Candida albicans Lanosterol 14-alpha demethylase (ERG11)

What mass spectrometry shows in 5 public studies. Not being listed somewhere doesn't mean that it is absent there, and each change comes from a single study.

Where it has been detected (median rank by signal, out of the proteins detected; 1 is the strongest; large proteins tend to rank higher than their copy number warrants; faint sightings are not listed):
cultured cells	#510 of 3600 (3 studies, 480 to 830)
bone marrow-derived macrophages (Mus musculus with Candida albicans)	#1600 of 9300 (1 study)

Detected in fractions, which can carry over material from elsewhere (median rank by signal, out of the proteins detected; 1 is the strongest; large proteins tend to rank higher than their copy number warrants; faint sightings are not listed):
cultured cells, mitochondria	#120 of 2000 (1 study)

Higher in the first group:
Candida albicans SC5314 cells; Spider medium vs YNB minimal medium: 1.9× (n=4)